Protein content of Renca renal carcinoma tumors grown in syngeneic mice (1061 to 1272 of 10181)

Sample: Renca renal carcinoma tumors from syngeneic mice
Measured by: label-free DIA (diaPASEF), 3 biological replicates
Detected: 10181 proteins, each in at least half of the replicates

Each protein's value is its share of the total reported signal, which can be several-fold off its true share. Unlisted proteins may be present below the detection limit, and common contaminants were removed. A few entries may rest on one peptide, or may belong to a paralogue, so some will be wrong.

| rank | gene | name | abundance (%) |
| --- | --- | --- | --- |
| 1061 | Arfgef2 | Brefeldin A-inhibited guanine nucleotide-exchange protein 2 | 0.018 |
| 1062 | Septin11 | Septin-11 | 0.017 |
| 1063 | Top2b | DNA topoisomerase 2-beta | 0.017 |
| 1064 | Eif2s2 | Eukaryotic translation initiation factor 2 subunit 2 | 0.017 |
| 1065 | Dpy30 | Protein dpy-30 homolog | 0.017 |
| 1066 | Lactb | Serine beta-lactamase-like protein LACTB, mitochondrial | 0.017 |
| 1067 | Snrnp200 | U5 small nuclear ribonucleoprotein 200 kDa helicase | 0.017 |
| 1068 | Eif4a3 | Eukaryotic initiation factor 4A-III | 0.017 |
| 1069 | Uqcr10 | Cytochrome b-c1 complex subunit 9 | 0.017 |
| 1070 | Ndufb11 | NADH dehydrogenase [ubiquinone] 1 beta subcomplex subunit 11, mitochondrial | 0.017 |
| 1071 | Pycr1 | Pyrroline-5-carboxylate reductase 1, mitochondrial | 0.017 |
| 1072 | Xpnpep3 | Xaa-Pro aminopeptidase 3 | 0.017 |
| 1073 | Esyt2 | Extended synaptotagmin-2 | 0.017 |
| 1074 | Bri3bp | BRI3-binding protein | 0.017 |
| 1075 | Sh3bgrl3 | SH3 domain-binding glutamic acid-rich-like protein 3 | 0.017 |
| 1076 | Blvra | Biliverdin reductase A | 0.017 |
| 1077 | Uqcrh | Cytochrome b-c1 complex subunit 6, mitochondrial | 0.017 |
| 1078 | Aga | N(4)-(beta-N-acetylglucosaminyl)-L-asparaginase | 0.017 |
| 1079 | Dhrs1 | Dehydrogenase/reductase SDR family member 1 | 0.017 |
| 1080 | Acads | Short-chain specific acyl-CoA dehydrogenase, mitochondrial | 0.017 |
| 1081 | Aldh1a2 | Retinal dehydrogenase 2 | 0.017 |
| 1082 | Sdhc | Succinate dehydrogenase cytochrome b560 subunit, mitochondrial | 0.017 |
| 1083 | Ndufb4 | NADH dehydrogenase [ubiquinone] 1 beta subcomplex subunit 4 | 0.017 |
| 1084 | Higd1a | HIG1 domain family member 1A, mitochondrial | 0.017 |
| 1085 | Pde9a | High affinity cGMP-specific 3',5'-cyclic phosphodiesterase 9A | 0.017 |
| 1086 | Ivd | Isovaleryl-CoA dehydrogenase, mitochondrial | 0.017 |
| 1087 | Tnpo1 | Transportin-1 | 0.017 |
| 1088 | Mapre1 | Microtubule-associated protein RP/EB family member 1 | 0.017 |
| 1089 | Atp6v1c1 | V-type proton ATPase subunit C 1 | 0.017 |
| 1090 | Pycr2 | Pyrroline-5-carboxylate reductase 2 | 0.017 |
| 1091 | Gng12 | Guanine nucleotide-binding protein G(I)/G(S)/G(O) subunit gamma-12 | 0.017 |
| 1092 | Ndufab1 | Acyl carrier protein, mitochondrial | 0.017 |
| 1093 | Necap2 | Adaptin ear-binding coat-associated protein 2 | 0.017 |
| 1094 | Puf60 | Poly(U)-binding-splicing factor PUF60 | 0.017 |
| 1095 | Mgst3 | Glutathione S-transferase 3, mitochondrial | 0.017 |
| 1096 | Eif3d | Eukaryotic translation initiation factor 3 subunit D | 0.017 |
| 1097 | Dnajc3 | DnaJ homolog subfamily C member 3 | 0.017 |
| 1098 | Phlpp2 | PH domain leucine-rich repeat-containing protein phosphatase 2 | 0.017 |
| 1099 | Galns | N-acetylgalactosamine-6-sulfatase | 0.017 |
| 1100 | Vps4b | Vacuolar protein sorting-associated protein 4B | 0.017 |
| 1101 | Acsf2 | Medium-chain acyl-CoA ligase ACSF2, mitochondrial | 0.017 |
| 1102 | Arf4 | ADP-ribosylation factor 4 | 0.017 |
| 1103 | Npepps | Puromycin-sensitive aminopeptidase | 0.017 |
| 1104 | Itga3 | Integrin alpha-3 | 0.017 |
| 1105 | Agpat4 | 1-acyl-sn-glycerol-3-phosphate acyltransferase delta | 0.017 |
| 1106 | Lamtor3 | Ragulator complex protein LAMTOR3 | 0.017 |
| 1107 | Mthfd2 | Bifunctional methylenetetrahydrofolate dehydrogenase/cyclohydrolase, mitochondrial | 0.017 |
| 1108 | Hmox2 | Heme oxygenase 2 | 0.017 |
| 1109 | Ndufb6 | NADH dehydrogenase [ubiquinone] 1 beta subcomplex subunit 6 | 0.017 |
| 1110 | Rtcb | RNA-splicing ligase RtcB homolog | 0.017 |
| 1111 | Dhfr | Dihydrofolate reductase | 0.017 |
| 1112 | Elavl2 | ELAV-like protein 2 | 0.017 |
| 1113 | Plod3 | Multifunctional procollagen lysine hydroxylase and glycosyltransferase LH3 | 0.017 |
| 1114 | Cox6a1 | Cytochrome c oxidase subunit 6A1, mitochondrial | 0.017 |
| 1115 | Psmd14 | 26S proteasome non-ATPase regulatory subunit 14 | 0.017 |
| 1116 | Hprt1 | Hypoxanthine-guanine phosphoribosyltransferase | 0.017 |
| 1117 | Suclg2 | Succinate--CoA ligase [GDP-forming] subunit beta, mitochondrial | 0.017 |
| 1118 | Pmm2 | Phosphomannomutase 2 | 0.017 |
| 1119 | Atp6v1h | V-type proton ATPase subunit H | 0.016 |
| 1120 | Smarca1 | SWI/SNF-related matrix-associated actin-dependent regulator of chromatin subfamily A member 1 | 0.016 |
| 1121 | Psmb6 | Proteasome subunit beta type-6 | 0.016 |
| 1122 | Me2 | NAD-dependent malic enzyme, mitochondrial | 0.016 |
| 1123 | Psmb9 | Proteasome subunit beta type-9 | 0.016 |
| 1124 | Ptbp3 | Polypyrimidine tract-binding protein 3 | 0.016 |
| 1125 | Ighm | Immunoglobulin heavy constant mu | 0.016 |
| 1126 | Ube2i | SUMO-conjugating enzyme UBC9 | 0.016 |
| 1127 | Pdcd6 | Programmed cell death protein 6 | 0.016 |
| 1128 | Gnai3 | Guanine nucleotide-binding protein G(i) subunit alpha-3 | 0.016 |
| 1129 | Serpinb8 | Serpin B8 | 0.016 |
| 1130 | Yars1 | Tyrosine--tRNA ligase, cytoplasmic | 0.016 |
| 1131 | Dab2 | Disabled homolog 2 | 0.016 |
| 1132 | Selenoi | Ethanolaminephosphotransferase 1 | 0.016 |
| 1133 | Ap2m1 | AP-2 complex subunit mu | 0.016 |
| 1134 | Fam50a | Protein FAM50A | 0.016 |
| 1135 | Atp6v1f | V-type proton ATPase subunit F | 0.016 |
| 1136 | Ehd3 | EH domain-containing protein 3 | 0.016 |
| 1137 | Glb1 | Beta-galactosidase | 0.016 |
| 1138 | Ier3ip1 | Immediate early response 3-interacting protein 1 | 0.016 |
| 1139 | Arf5 | ADP-ribosylation factor 5 | 0.016 |
| 1140 | Comtd1 | Catechol O-methyltransferase domain-containing protein 1 | 0.016 |
| 1141 | Igf2r | Cation-independent mannose-6-phosphate receptor | 0.016 |
| 1142 | Rap1b | Ras-related protein Rap-1b | 0.016 |
| 1143 | Nsdhl | Sterol-4-alpha-carboxylate 3-dehydrogenase, decarboxylating | 0.016 |
| 1144 | Cd44 | CD44 antigen | 0.016 |
| 1145 | Tap1 | Antigen peptide transporter 1 | 0.016 |
| 1146 | Tm9sf3 | Transmembrane 9 superfamily member 3 | 0.016 |
| 1147 | Prkag1 | 5'-AMP-activated protein kinase subunit gamma-1 | 0.016 |
| 1148 | Sumo2 | Small ubiquitin-related modifier 2 | 0.016 |
| 1149 | Ppa1 | Inorganic pyrophosphatase | 0.016 |
| 1150 | Tmod3 | Tropomodulin-3 | 0.016 |
| 1151 | Arfip1 | Arfaptin-1 | 0.016 |
| 1152 | Itgav | Integrin alpha-V | 0.016 |
| 1153 | Rnpep | Aminopeptidase B | 0.016 |
| 1154 | Cbx3 | Chromobox protein homolog 3 | 0.016 |
| 1155 | Capns1 | Calpain small subunit 1 | 0.016 |
| 1156 | Mtnd1 | NADH-ubiquinone oxidoreductase chain 1 | 0.016 |
| 1157 | Ltf | Lactotransferrin | 0.016 |
| 1158 | Ssr4 | Translocon-associated protein subunit delta | 0.016 |
| 1159 | Cltb | Clathrin light chain B | 0.016 |
| 1160 | Ist1 | IST1 homolog | 0.016 |
| 1161 | Itgb5 | Integrin beta-5 | 0.016 |
| 1162 | Ddx6 | Probable ATP-dependent RNA helicase DDX6 | 0.016 |
| 1163 | Dctn2 | Dynactin subunit 2 | 0.016 |
| 1164 | Eif3g | Eukaryotic translation initiation factor 3 subunit G | 0.016 |
| 1165 | Rhog | Rho-related GTP-binding protein RhoG | 0.016 |
| 1166 | Col4a3 | Collagen alpha-3(IV) chain | 0.016 |
| 1167 | Tomm20 | Mitochondrial import receptor subunit TOM20 homolog | 0.016 |
| 1168 | Copg1 | Coatomer subunit gamma-1 | 0.016 |
| 1169 | Aifm1 | Apoptosis-inducing factor 1, mitochondrial | 0.016 |
| 1170 | Lgmn | Legumain | 0.015 |
| 1171 | Acot13 | Acyl-coenzyme A thioesterase 13 | 0.015 |
| 1172 | Lypla1 | Acyl-protein thioesterase 1 | 0.015 |
| 1173 | Efemp1 | EGF-containing fibulin-like extracellular matrix protein 1 | 0.015 |
| 1174 | Map3k19 | Mitogen-activated protein kinase kinase kinase 19 | 0.015 |
| 1175 | Fubp1 | Far upstream element-binding protein 1 | 0.015 |
| 1176 | Nop2 | 28S rRNA (cytosine-C(5))-methyltransferase | 0.015 |
| 1177 | Eif3m | Eukaryotic translation initiation factor 3 subunit M | 0.015 |
| 1178 | Pygb | Glycogen phosphorylase, brain form | 0.015 |
| 1179 | Otub1 | Ubiquitin thioesterase OTUB1 | 0.015 |
| 1180 | B2m | Beta-2-microglobulin | 0.015 |
| 1181 | Eif3i | Eukaryotic translation initiation factor 3 subunit I | 0.015 |
| 1182 | Ak1 | Adenylate kinase isoenzyme 1 | 0.015 |
| 1183 | Csrp1 | Cysteine and glycine-rich protein 1 | 0.015 |
| 1184 | Atad1 | Outer mitochondrial transmembrane helix translocase | 0.015 |
| 1185 | Glod4 | Glyoxalase domain-containing protein 4 | 0.015 |
| 1186 | Mpst | 3-mercaptopyruvate sulfurtransferase | 0.015 |
| 1187 | Timm8a1 | Mitochondrial import inner membrane translocase subunit Tim8 A | 0.015 |
| 1188 | Vamp8 | Vesicle-associated membrane protein 8 | 0.015 |
| 1189 | Snx9 | Sorting nexin-9 | 0.015 |
| 1190 | Ptcd3 | Small ribosomal subunit protein mS39 | 0.015 |
| 1191 | Fen1 | Flap endonuclease 1 | 0.015 |
| 1192 | Ubr4 | E3 ubiquitin-protein ligase UBR4 | 0.015 |
| 1193 | Derl1 | Derlin-1 | 0.015 |
| 1194 | Hsph1 | Heat shock protein 105 kDa | 0.015 |
| 1195 | Erap1 | Endoplasmic reticulum aminopeptidase 1 | 0.015 |
| 1196 | Stt3b | Dolichyl-diphosphooligosaccharide--protein glycosyltransferase subunit STT3B | 0.015 |
| 1197 | Myo1c | Unconventional myosin-Ic | 0.015 |
| 1198 | Txnl1 | Thioredoxin-like protein 1 | 0.015 |
| 1199 | Ddx1 | ATP-dependent RNA helicase DDX1 | 0.015 |
| 1200 | Sec23b | Protein transport protein Sec23B | 0.015 |
| 1201 | Lamc1 | Laminin subunit gamma-1 | 0.015 |
| 1202 | Cyp20a1 | Cytochrome P450 20A1 | 0.015 |
| 1203 | Mbnl1 | Muscleblind-like protein 1 | 0.015 |
| 1204 | Grin3b | Glutamate receptor ionotropic, NMDA 3B | 0.015 |
| 1205 | Niban2 | Protein Niban 2 | 0.015 |
| 1206 | Kpna3 | Importin subunit alpha-4 | 0.015 |
| 1207 | Emb | Embigin | 0.015 |
| 1208 | Cpne3 | Copine-3 | 0.015 |
| 1209 | Napsa | Napsin-A | 0.015 |
| 1210 | Pls3 | Plastin-3 | 0.015 |
| 1211 | Mat2a | S-adenosylmethionine synthase isoform type-2 | 0.015 |
| 1212 | Acaca | Acetyl-CoA carboxylase 1 | 0.015 |
| 1213 | Flot1 | Flotillin-1 | 0.015 |
| 1214 | Oxr1 | Oxidation resistance protein 1 | 0.015 |
| 1215 | Csde1 | Cold shock domain-containing protein E1 | 0.015 |
| 1216 | Tmx3 | Protein disulfide-isomerase TMX3 | 0.015 |
| 1217 | Rab43 | Ras-related protein Rab-43 | 0.015 |
| 1218 | Slc1a5 | Neutral amino acid transporter B(0) | 0.015 |
| 1219 | Scfd1 | Sec1 family domain-containing protein 1 | 0.015 |
| 1220 | Slc25a12 | Electrogenic aspartate/glutamate antiporter SLC25A12, mitochondrial | 0.015 |
| 1221 | Fam3c | Protein FAM3C | 0.015 |
| 1222 | Pgrmc1 | Membrane-associated progesterone receptor component 1 | 0.015 |
| 1223 | Nucb2 | Nucleobindin-2 | 0.015 |
| 1224 | Adk | Adenosine kinase | 0.015 |
| 1225 | Mocs3 | Adenylyltransferase and sulfurtransferase MOCS3 | 0.015 |
| 1226 | Cptp | Ceramide-1-phosphate transfer protein | 0.015 |
| 1227 | Tmem33 | Transmembrane protein 33 | 0.015 |
| 1228 | Ipo7 | Importin-7 | 0.015 |
| 1229 | Sypl1 | Synaptophysin-like protein 1 | 0.015 |
| 1230 | H2-DMb1 | Class II histocompatibility antigen, M beta 1 chain | 0.015 |
| 1231 | Cybb | NADPH oxidase 2 | 0.014 |
| 1232 | Dab2ip | Disabled homolog 2-interacting protein | 0.014 |
| 1233 | Prps2 | Ribose-phosphate pyrophosphokinase 2 | 0.014 |
| 1234 | Psmc5 | 26S proteasome regulatory subunit 8 | 0.014 |
| 1235 | Lmf2 | Lipase maturation factor 2 | 0.014 |
| 1236 | Bag2 | BAG family molecular chaperone regulator 2 | 0.014 |
| 1237 | Arf6 | ADP-ribosylation factor 6 | 0.014 |
| 1238 | Ctnnd1 | Catenin delta-1 | 0.014 |
| 1239 | Atp5mj | ATP synthase F(0) complex subunit j, mitochondrial | 0.014 |
| 1240 | Cd14 | Monocyte differentiation antigen CD14 | 0.014 |
| 1241 | Timm10 | Mitochondrial import inner membrane translocase subunit Tim10 | 0.014 |
| 1242 | Emc1 | ER membrane protein complex subunit 1 | 0.014 |
| 1243 | Hkdc1 | Hexokinase HKDC1 | 0.014 |
| 1244 | Pfdn6 | Prefoldin subunit 6 | 0.014 |
| 1245 | Gps1 | COP9 signalosome complex subunit 1 | 0.014 |
| 1246 | Tmco1 | Calcium load-activated calcium channel | 0.014 |
| 1247 | Grhpr | Glyoxylate reductase/hydroxypyruvate reductase | 0.014 |
| 1248 | Gstt1 | Glutathione S-transferase theta-1 | 0.014 |
| 1249 | Kpna2 | Importin subunit alpha-1 | 0.014 |
| 1250 | Cldn10 | Claudin-10 | 0.014 |
| 1251 | Nup155 | Nuclear pore complex protein Nup155 | 0.014 |
| 1252 | Dap3 | Small ribosomal subunit protein mS29 | 0.014 |
| 1253 | Actl6a | Actin-like protein 6A | 0.014 |
| 1254 | Lyz2 | Lysozyme C-2 | 0.014 |
| 1255 | Atp12a | Potassium-transporting ATPase alpha chain 2 | 0.014 |
| 1256 | Ctss | Cathepsin S | 0.014 |
| 1257 | Dut | Deoxyuridine 5'-triphosphate nucleotidohydrolase | 0.014 |
| 1258 | Dcps | m7GpppX diphosphatase | 0.014 |
| 1259 | Snx6 | Sorting nexin-6 | 0.014 |
| 1260 | Uba2 | SUMO-activating enzyme subunit 2 | 0.014 |
| 1261 | Eif2a | Eukaryotic translation initiation factor 2A | 0.014 |
| 1262 | Acat2 | Acetyl-CoA acetyltransferase, cytosolic | 0.014 |
| 1263 | Ptrh2 | Peptidyl-tRNA hydrolase 2, mitochondrial | 0.014 |
| 1264 | Aimp2 | Aminoacyl tRNA synthase complex-interacting multifunctional protein 2 | 0.014 |
| 1265 | Mta2 | Metastasis-associated protein MTA2 | 0.014 |
| 1266 | FRRS1 | Ferric-chelate reductase 1 | 0.014 |
| 1267 | Snx15 | Sorting nexin-15 | 0.014 |
| 1268 | Stat3 | Signal transducer and activator of transcription 3 | 0.014 |
| 1269 | Tmem14c | Transmembrane protein 14C | 0.014 |
| 1270 | Eif5b | Eukaryotic translation initiation factor 5B | 0.014 |
| 1271 | Nras | GTPase NRas | 0.014 |
| 1272 | Nampt | Nicotinamide phosphoribosyltransferase | 0.014 |